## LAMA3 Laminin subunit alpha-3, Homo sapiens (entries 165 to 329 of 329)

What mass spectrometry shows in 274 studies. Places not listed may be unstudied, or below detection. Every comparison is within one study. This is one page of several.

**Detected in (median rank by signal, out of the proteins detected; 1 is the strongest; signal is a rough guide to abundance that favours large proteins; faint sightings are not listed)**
- HFFF-TERT fibroblasts (Homo sapiens with Human betaherpesvirus 5) — #4900 of 7800 (1 study)
- LM2 cells — #4800 of 7400 (1 study)
- A375 cells — #5300 of 8500 (2 studies, 5100 to 5400)
- cardiac endothelial cells — #5300 of 8400 (1 study)
- SW620 cells — #4900 of 7200 (1 study)
- kidney endothelial cells — #5400 of 8500 (1 study)
- brain endothelial cells — #5400 of 8500 (1 study)
- liver endothelial cells — #5500 of 8400 (1 study)
- lung endothelial cells — #5800 of 8500 (1 study)
- kidney tubular epithelial cells — #6000 of 9200 (1 study)
- SK-MEL-28 cells — #7000 of 11000 (1 study)
- iPSC-derived cardiomyocytes — #7500 of 11000 (1 study)
- MDA-MB-468 cells — #7500 of 11000 (1 study)

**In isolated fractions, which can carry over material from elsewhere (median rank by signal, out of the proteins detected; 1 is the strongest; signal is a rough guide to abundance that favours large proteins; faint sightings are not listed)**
- HBEC34-KT cells, culture medium — #5 of 1400 (1 study)
- keratinocytes, integrin adhesion complexes — #6 of 1500 (1 study)
- HPDE H6c7 cells, culture medium — #4 of 510 (1 study)
- amniotic epithelial cells, culture medium — #6 of 890 (1 study)
- N/TERT keratinocytes, culture medium — #8 of 740 (1 study)
- HNSCC cell lines, culture medium — #24 of 3000 (1 study)
- N/TERT keratinocytes, cell surface — #26 of 2800 (1 study)
- lung, extracellular matrix — #9 of 320 (1 study)
- HBEC3-KT cells, culture medium — #11 of 460 (1 study)
- nasal epithelial cells, mucus — #37 of 4000 (1 study)
- bronchial epithelial cells, mucus — #39 of 4000 (1 study)
- NCI-H358 cells in decellularized lung scaffold, extracellular matrix extract (Homo sapiens with Rattus norvegicus) — #35 of 3000 (1 study)
- HPDE6-C7 cells, cell-derived extracellular matrix — #16 of 570 (1 study)
- AsPC-1 cells, culture medium — #25 of 1300 (1 study)
- KM12L4a cells, culture medium — #37 of 2700 (1 study)
- keratinocytes, culture medium — #30 of 1400 (2 studies, 5 to 54)
- HPDE cells, culture medium — #46 of 2000 (1 study)
- HaCaT cells, culture medium — #40 of 1100 (3 studies, 32 to 55)
- HaCaT cells, cell surface — #46 of 1100 (1 study)
- lung scaffold, decellularized extracellular matrix — #37 of 480 (1 study)
- bronchial epithelial cells, apical secretome — #39 of 500 (1 study)
- lung, extracellular vesicles — #81 of 1800 (1 study)
- Capan-2 cells, culture medium — #49 of 560 (1 study)
- RL95-2 cells, extracellular vesicles — #81 of 1400 (1 study)
- BxPC-3 cells, culture medium — #110 of 2600 (1 study)
- AGS cells, extracellular vesicles — #83 of 1400 (1 study)
- PC-9 cells, culture medium — #24 of 110 (1 study)
- pancreatic cancer cell lines, culture medium — #160 of 2900 (2 studies, 73 to 260)
- AGS cells, extracellular vesicles (Homo sapiens with Helicobacter pylori) — #120 of 1600 (1 study)
- lung, insoluble fraction — #120 of 1400 (1 study)
- HEK293 cells, exported nanoparticle-condensate complexes — #170 of 2500 (1 study)
- MDA-MB-231 cells, extracellular vesicles — #180 of 1900 (3 studies, 170 to 250)
- skin, soluble ECM extract — #110 of 700 (1 study)
- H2228 cells, culture medium — #160 of 1300 (1 study)
- H1975 cells, culture medium — #120 of 640 (1 study)
- H1650 cells, culture medium — #140 of 730 (1 study)
- pancreatic cancer cell lines, cell surface — #300 of 3600 (1 study)
- colorectal cancer cell lines, culture medium — #360 of 4100 (1 study)
- HCC4011 cells, culture medium — #170 of 850 (1 study)
- cancer-associated fibroblasts, culture medium — #360 of 4100 (1 study)
- LS1034 cells, culture medium — #450 of 5700 (1 study)
- H3255 cells, culture medium — #190 of 840 (1 study)
- pancreatic ductal adenocarcinoma cells, secretome — #380 of 3100 (1 study)
- lung cancer cell lines, culture medium — #460 of 4100 (1 study)
- amniotic fluid, depleted of abundant proteins (Homo sapiens with Human cytomegalovirus) — #230 of 960 (1 study)
- HCC4006 cells, culture medium — #220 of 850 (1 study)
- cerebral cortex, microvessels — #620 of 6100 (1 study)
- amniotic fluid, extracellular vesicles — #500 of 3400 (3 studies, 460 to 690)
- LoVo cells, extracellular vesicles — #430 of 2000 (1 study)
- A431 cells, culture medium — #330 of 1100 (1 study)
- DOK cells, migrasomes — #480 of 2300 (1 study)
- COLO 205 cells, culture medium — #480 of 2200 (1 study)
- NCI-H358 tumoroids, extracellular matrix extract — #520 of 2500 (1 study)
- mesenchymal stromal cells, extracellular vesicles — #490 of 2200 (1 study)
- LoVo cells, culture medium — #520 of 2100 (1 study)
- SW480 cells, extracellular vesicles — #520 of 2000 (1 study)
- LNCaP cells, extracellular vesicles — #720 of 3800 (1 study)
- SW480 cells, culture medium — #860 of 3700 (2 studies, 270 to 1400)
- colorectal cancer organoids, culture medium — #870 of 3700 (1 study)

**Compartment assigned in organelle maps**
- endoplasmic reticulum (UniProt gives secreted and extracellular space) — A549 cells

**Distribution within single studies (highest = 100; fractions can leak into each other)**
- upper aerodigestive tract cancer cell lines 100, ovary cancer cell lines 76, prostate cancer cell lines 50, stomach cancer cell lines 49, down to autonomic ganglia cancer cell lines 8
- HCC1937 cells 100, HCC70 cells 52, BT-549 cells 26, HCC1187 cells 26, down to LCC2 cells 16
- SUM149PT cells 100, HCC1143 cells 48, HCC38 cells 36, BT-20 cells 22, down to MCF7 cells 12
- HCC1937 cells 100, MDA-MB-231 cells 52, MDA-MB-468 cells 33, BT-549 cells 33, down to HCC1599 cells 26
- SU.86.86 cells 100, KYSE-270 cells 76, COR-L24 cells 2, TT cells 2
- adipocytes 100, white adipose tissue 46, stromal vascular fraction 30
- HPAC cells 100, SW1990 cells 87, AsPC-1 cells 20, Panc 10.05 cells 10, down to PANC-1 cells 1
- NCI-H1975 cells culture medium 100, NCI-H1437 cells culture medium 58, NCI-H23 cells culture medium 10
- OVSAHO cells 100, JHOC-5 cells 82, CaOV3 cells 59, NIH:OVCAR-3 cells 19, down to SK-OV-3 cells 9
- fractions of DiFi cells: non-vesicular fraction 100, heavy extracellular vesicles 61
- MCF10A cells 100, BT-549 cells 1, MDA-MB-231 cells 1

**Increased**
- primary human alveolar type 2 epithelial cells cultured in decellularized human lung slices (newly synthesized proteins); TGF-β1 (2 ng/ml, days 7-13) vs untreated, both at day 13: 3.2× (n=4)
- human Calu-3 lung adenocarcinoma cells; ancestral SARS-CoV-2 (7 days) vs UV-inactivated ancestral virus: 1.3× (n=3)
- human Calu-3 lung adenocarcinoma cells; ancestral SARS-CoV-2 (7 days) vs not infected: 1.4× (n=3)
- human Calu-3 lung adenocarcinoma cells; alpha variant SARS-CoV-2 (7 days) vs not infected: 1.5× (n=3)
- cultured human cells (FamB set); Torin vs DMSO: 1.8× (n=4)
- conditioned medium of human DiFi colorectal cancer cells; 3D bioreactor vs 2D plate culture, supermeres: 8.8× (n=3)
- primary normal human epidermal keratinocytes (NHEK) expanded in culture; UVA irradiation (7 days) vs unirradiated: 2.6× (n=3)
- microdissected parenchymal regions of pancreas from pancreatic ductal adenocarcinoma patients; neoplastic parenchyma vs histologically healthy acinar parenchyma: 1.8× (n=9)
- human HaCaT keratinocyte cell line; conditioned medium from UVA-irradiated NHEK vs from non-irradiated NHEK: 2.4× (n=7)
- human HEK293 cells; AOX expression in COX6B1 knockout vs COX6B1 knockout: 1.6× (n=3)
- human HEK293T cells; chronic heat stress 39 °C for 4 days vs 37 °C, wild type: 1.7× (n=3)
- human HEK293T cells; chronic heat stress 39 °C for 4 days vs 37 °C, Hsp90α knockout: 1.7× (n=3)
- human HEK293T cells; chronic heat stress 39 °C for 4 days vs 37 °C, Hsp90β knockout: 2× (n=3)
- human HT29 colorectal cancer cells; PHD2 and GSTP1 double knockout vs control: 2.8× (n=3)
- human induced pluripotent stem cells differentiated into keratinocytes in culture; passage 0 vs day 17 of differentiation: 11× (n=5)
- human MCF10A cells; TGF-β1 (10 days) vs untreated: 6.6× (n=2)
- FACS-sorted red-labelled human MCF10A breast epithelial cells; coculture with M1B26 cells (bulk red cells) vs MCF10A cells alone: 1.8× (n=5)
- human MDA-MB-231 triple-negative breast cancer cells; cisplatin-resistant vs cisplatin-sensitive: 1.7× (n=3)
- human MDA-MB-231 breast cancer cells; palbociclib (7 days) vs DMSO, in serum-containing medium: 1.9× (n=2)
- human MDA-MB-231 breast cancer cells; palbociclib (7 days) vs DMSO, serum-free medium for the last 24 h: 1.4× (n=3)
- human OVCAR3 ovarian cancer cells; wheldone (1 µM, 24 h) vs DMSO: 3× (n=3)
- pancreatic cells differentiated in vitro from human embryonic stem cell line HUES8; day 59 duct-like organoids vs day 13 pancreatic progenitors: 5.2× (n=3)
- human PaTu-8902 pancreatic cancer cells; 500 nM brequinar (7 days) vs DMSO: 1.6× (n=3)
- human PaTu-8902 pancreatic cancer cells; 5 uM brequinar (7 days) vs DMSO: 1.7× (n=3)
- human PC3 prostate cancer cells vs human RWPE-1 benign prostate epithelial cells; PC3 prostate cancer cells vs benign RWPE-1 cells, both in MEM: 1.8× (n=3)
- human RWPE-1 benign prostate epithelial cells; KSFM vs MEM culture medium in RWPE-1 cells: 3.7× (n=3)
- full-thickness skin biopsies from leg wounds of healthy older adults; 7 days after wounding vs 1 day after wounding: 1.4× (n=14)
- human SW1222 colorectal cancer cells; hypoxia vs normoxia, both at pH 6.4: 1.9× (n=3)
- human SW1222 colorectal cancer cells; acidic pH 6.4 vs pH 7.4, both in hypoxia: 1.8× (n=3)
- urine of adult people; CKD stage 5 vs healthy controls: 4.9× (n=6)

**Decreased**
- adrenal gland tissue from children; adrenocortical tumour vs normal adrenal tissue: 1.9× (n=32)
- albumin-depleted amniotic fluid from pregnant women; about 26 weeks vs about 20 weeks of gestation: 1.7× (n=7)
- albumin-depleted amniotic fluid from pregnant women; about 31-33 weeks vs about 20 weeks of gestation: 2.3× (n=7)
- high-abundance-protein-depleted serum from adult humans; COVID-19 patients vs healthy controls: 1.3× (n=7)
- concentrated conditioned medium of human bone marrow-derived multipotent stromal cells cultured in serum-free medium; CHIR99021 vs untreated: 1.6× (n=4)
- concentrated conditioned medium of human bone marrow-derived multipotent stromal cells cultured in serum-free medium; CHIR99021 plus IFN-gamma vs untreated: 2× (n=4)
- surgically resected breast tissue from patients with triple-negative breast cancer; triple-negative breast tumor vs matched adjacent non-tumor tissue: 7× (n=9)
- human BT-549 breast cancer cells vs human MCF-10A breast epithelial cells; BT-549 triple-negative breast cancer cells vs non-tumorigenic MCF-10A cells: 150× (n=9)
- human Calu-3 cells; SARS-CoV-2 infection (24 h) vs mock: 1.7× (n=3)
- brain microvessels isolated from post-mortem human cortex; development group (neonates and infants) vs children and adults: 5.9× (n=10)
- human EW-1 Ewing sarcoma cells with doxycycline-inducible EWSR1-FLI1 shRNA; doxycycline-induced EWSR1-FLI1 knockdown vs untreated: 2.3× (n=3)
- laser-microdissected epithelial cells from human fallopian tube lesions and high-grade serous carcinoma; STIL vs FOXJ1-negative epithelium: 2.7× (n=8)
- serum-free conditioned medium of human HBEC3-KT bronchial epithelial cells; EGFR L858R with dominant-negative p53 C-terminal fragment vs GFP with wild-type p53: 1.5× (n=3)
- human HEK293 wild-type cells; hypoxia (1% O2, 1 week) vs normoxia (21% O2): 1.5× (n=3)
- extracellular vesicles from human HEK-293T cells; TSPAN2 overexpression vs CD63 overexpression: 1.8× (n=3)
- extracellular vesicles from human HEK-293T cells; TSPAN3 overexpression vs CD63 overexpression: 2.3× (n=3)
- intestinal biopsies (ileum or colon) from newly diagnosed, treatment-naive patients and healthy controls; Crohn's disease vs healthy control: 1.7× (n=67)
- culture medium of human kidney PDGFRβ+ mesenchymal cells; TGF-β1 (96 h) vs untreated: 1.6× (n=3)
- lung tissue biopsies from adult patients; idiopathic pulmonary fibrosis vs control: 7.2× (n=11)
- surgically resected lung tissue from lung adenocarcinoma patients; lung adenocarcinoma vs matched adjacent normal lung: 3.3× (n=22)
- lung tissue of non-small cell lung cancer patients; lung tumor vs normal tumor-adjacent tissue: 5× (n=25)
- insoluble ECM fraction of human lung tissue; idiopathic pulmonary fibrosis vs non-ILD control: 6.9× (n=5)
- decellularized lung scaffolds (pre-existing proteins) repopulated with healthy primary human lung fibroblasts; idiopathic pulmonary fibrosis scaffold vs healthy scaffold: 42× (n=12)
- early-stage non-small cell lung cancer tumours; large cell carcinoma vs adenocarcinoma: 1.4× (n=22)
- human MDA-MB-231 breast cancer cells vs human MCF-10A breast epithelial cells; MDA-MB-231 triple-negative breast cancer cells vs non-tumorigenic MCF-10A cells: 180× (n=9)
- human induced pluripotent stem cell-derived retinal pigment epithelium monolayers; 12 h after enzymatic dissociation vs undissociated monolayer: 1.6× (n=3)
- human SW620 colorectal adenocarcinoma cells; Pladienolide B (1.5 nM, 48 h) vs untreated: 1.6× (n=3)

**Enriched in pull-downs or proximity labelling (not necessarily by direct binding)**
- anti-p62 immunoprecipitates from human A549 cells vs IgG control immunoprecipitates from human A549 cells; p62 pull-down vs IgG control, untreated cells: quantified only in p62 IP untreated (n=4)
- StcE E447D mucin pull-downs from human Capan-2 pancreatic cancer cell lysate vs human Capan-2 pancreatic cancer cell lysate; StcE E447D pull-down vs unenriched lysate: 20× (n=3)
- anti-FLAG pull-downs from human DU145 cells; SpCas9-Flag pull-down vs negative control pull-down: quantified only in SpCas9-Flag (n=3)
- GFP-nanobody pull-downs from human endothelial cells expressing mEGFP-tagged proteins; mEGFP-STXBP5 VAMP-like domain pull-down vs mEGFP alone: quantified only in VLD pull-down (n=3)
- engineered vascular tissues (fibrin-based 3D hydrogels) from primary human aortic smooth muscle cells, deglycosylated; guanidine-extracted ECM-enriched fraction vs tissue lysis buffer soluble fraction: 9× (n=7)
- anti-ARID1A co-immunoprecipitations from human HBLAK urothelial cells; ARID1A antibody pull-down vs IgG control: 2.6× (n=3)
- anti-FLAG pull-downs from human HCT116 colon cancer cells; FLAG-MAPK1 pull-down vs empty vector pull-down: 2.8× (n=6)
- streptavidin pull-downs of newly synthesized extracellular matrix proteins from human NCI-H358 lung carcinoma cells grown in decellularized rat lung scaffolds; Ac4GalNAz-labelled pull-down vs vehicle (DMSO) pull-down: 2.2× (n=3)
- biotinylated peptide pull-downs from human OE19 cell lysate; FGFR2 PRM peptide pull-down vs scrambled peptide pull-down: 2.2× (n=3, technical repeats)
- anti-HA pull-downs from human renal proximal tubule epithelial cells with CLCN5 deleted; HA-tagged wild-type ClC-5 pull-down vs control pull-down: 2.2× (n=3)

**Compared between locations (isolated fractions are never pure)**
- Homo sapiens; primary adipocytes vs stromal vascular fraction: 3.3× higher (n=7)
- Homo sapiens culture medium; amniotic mesenchymal stem cell medium vs amniotic epithelial cell medium: quantified only in hAEC medium (n=3)
- Homo sapiens; cultured fibroblasts vs cultured keratinocytes: quantified only in keratinocytes (n=5)
- conditioned medium of human DiFi colorectal cancer cells; exomeres vs extracellular vesicle pellet, 2D culture: 5× higher (n=3)
- conditioned medium of human DiFi colorectal cancer cells; exomeres vs extracellular vesicle pellet, 3D culture: 6.5× higher (n=3)
- conditioned medium of human DiFi colorectal cancer cells; supermeres vs extracellular vesicle pellet, 3D culture: 3.5× higher (n=3)
- conditioned medium of human DiFi colorectal cancer cells grown in a 3D hollow-fiber bioreactor; heavy EVs vs small EVs: quantified only in Heavy EVs (n=4)
- conditioned medium of human DiFi colorectal cancer cells grown in a 3D hollow-fiber bioreactor; non-vesicular fraction vs small EVs: quantified only in Non-vesicular (n=4)
- laser-capture microdissected formalin-fixed lung tissue from humans; epithelium overlying fibroblastic foci vs IPF alveoli: 4× lower (n=11)
- laser-microdissected epithelial cells from human fallopian tube lesions and high-grade serous carcinoma; FOXJ1-positive vs FOXJ1-negative epithelium: 1.6× lower (n=25)
- Homo sapiens; KURAMOCHI vs OVSAHO cells: 8.2× lower (n=6)
- Homo sapiens; KURAMOCHI vs NIHOVCAR3 cells: 1.6× lower (n=6)
- Homo sapiens; KURAMOCHI vs CAOV3 cells: 4.8× lower (n=6)
- Homo sapiens; SCC-25 cells vs HSC-6 cells: 6× higher (n=3)